SUMF2 (Sulfatase modifying factor 2) in Sus scrofa [F1RIU4]

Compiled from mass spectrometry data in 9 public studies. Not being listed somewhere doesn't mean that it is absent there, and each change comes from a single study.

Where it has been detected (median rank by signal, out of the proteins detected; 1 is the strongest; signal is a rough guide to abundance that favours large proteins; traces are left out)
granulosa cells; no. 1100 of 4300 (1 study)
pancreas; no. 2300 of 6500 (2 studies, 2200 to 2400)
anterior pituitary cells; no. 2400 of 6400 (1 study)
lung; no. 2700 of 4600 (1 study)
endometrium; no. 3000 of 5100 (1 study)
lung; no. 3400 of 6100 (1 study)
pancreatic ductal organoids; no. 4100 of 8300 (1 study)
liver; no. 3900 of 5600 (1 study)